Yersinia pestis mukB – Chromosome partition protein MukB

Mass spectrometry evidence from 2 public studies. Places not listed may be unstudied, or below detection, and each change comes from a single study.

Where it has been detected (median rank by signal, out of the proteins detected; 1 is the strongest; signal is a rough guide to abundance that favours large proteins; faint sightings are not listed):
cultured cells	no. 150 of 1600 (1 study)
flea proventriculus (Yersinia pestis with Xenopsylla cheopis)	no. 700 of 1300 (1 study)

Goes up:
hdfR deletion vs wild type, grown at 37 °C [Yersinia pestis KIM10+ grown in LB broth at 37 °C to mid-exponential phase]: 1.7-fold (n=5)